Title: RAD51 DNA repair protein RAD51 in Saccharomyces cerevisiae

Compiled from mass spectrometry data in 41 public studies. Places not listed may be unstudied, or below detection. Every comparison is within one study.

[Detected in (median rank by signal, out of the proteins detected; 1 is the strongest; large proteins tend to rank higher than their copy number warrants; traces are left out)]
- meiotic cells; rank 830 of 2600 (1 study)
- cultured cells; rank 1700 of 3800 (34 studies, middle half 1600 to 2200)

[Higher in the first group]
- chromatin fraction of alpha-factor G1-arrested Saccharomyces cerevisiae cells; Zeocin vs untreated, in wild-type cells: 1.5-fold (n=3)
- whole-cell extract of alpha-factor G1-arrested Saccharomyces cerevisiae cells; Zeocin vs untreated, in wild-type cells: 1.3-fold (n=3)
- whole-cell extract of alpha-factor G1-arrested Saccharomyces cerevisiae cells; Zeocin vs untreated, in arp8 deletion cells: 1.4-fold (n=3)
- Saccharomyces cerevisiae cells; 37 °C for 60 min vs 25 °C, Hsf1-depleted Msn2/4-deleted cells: 3.1-fold (n=3)
- Saccharomyces cerevisiae cells; Hsf1 depletion with Msn2/Msn4 deletion vs wild type, at 37 °C for 60 min: 3.5-fold (n=3)
- Saccharomyces cerevisiae anchor-away strain cells; 42 °C for 30 min vs 25 °C, Hsf1-depleted Msn2/4-deleted cells: 2.8-fold (n=3)
- Saccharomyces cerevisiae cells; 30 min recovery vs YPE growth, wild type: 1.6-fold (n=3)
- Saccharomyces cerevisiae cells; 2 h recovery vs YPE growth, wild type: 2.1-fold (n=3)
- diploid SK1 budding yeast cells; 10 h vs 0 h in sporulation medium: 1.8-fold (n=3)
- whole cells of Saccharomyces cerevisiae strain BY4741; oleate vs glucose as carbon source: 1.9-fold (n=4)
- meiotic prophase-arrested ndt80 pph3 deletion Saccharomyces cerevisiae diploid cells; SPO11 (DNA breaks) vs spo11-Y135F catalytic mutant (no breaks): 2-fold (n=3)

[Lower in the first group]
- wild-type Saccharomyces cerevisiae cells grown in SCD medium; tunicamycin (4 h) vs untreated: 2.6-fold (n=4)
- soluble fraction of Saccharomyces cerevisiae cultures; 46 °C for 30 min vs 25 °C: quantified only in 25 °C (n=3)
- diploid wine yeast Saccharomyces cerevisiae cultures grown in the glycerol evolution medium (glycerol, phenylalanine, threonine); glycerol-evolved clones vs parental strain, grown in the glycerol evolution medium: 1.8-fold (n=3)
- Saccharomyces cerevisiae cells; Hsf1 depletion with Msn2/Msn4 deletion vs wild type, at 42 °C for 60 min: 4.1-fold (n=3)
- Saccharomyces cerevisiae BY4741 cells; 2 h glycerol at 37°C vs glucose, wild type: 2.2-fold (n=4)
- whole-cell homogenate of Saccharomyces cerevisiae (strain SSY122) cells grown in SCD medium; 8 mM DTT (2 h) vs untreated: quantified only in untreated (n=3)
- Saccharomyces cerevisiae cells; ethanol vs glucose as carbon source, wild type: 2.5-fold (n=4)
- haploid Saccharomyces cerevisiae cells grown in SCD medium; glucose starvation in SC medium for 20 h vs exponential growth in glucose medium: 1.8-fold (n=4)